rpl19, Large ribosomal subunit protein eL19 in Xenopus laevis [Q7ZYS1]

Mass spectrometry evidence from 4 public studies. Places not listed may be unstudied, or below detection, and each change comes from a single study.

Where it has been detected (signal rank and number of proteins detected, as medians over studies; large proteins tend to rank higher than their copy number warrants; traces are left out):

- oocytes [#330 of 5100 (1 study)]
- animal cap blastomeres [#180 of 740 (1 study)]

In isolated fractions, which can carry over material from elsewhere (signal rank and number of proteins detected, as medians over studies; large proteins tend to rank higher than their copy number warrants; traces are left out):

- egg extract, chromatin [#100 of 500 (1 study)]
- egg extract, sucrose gradient fraction [#500 of 2000 (1 study)]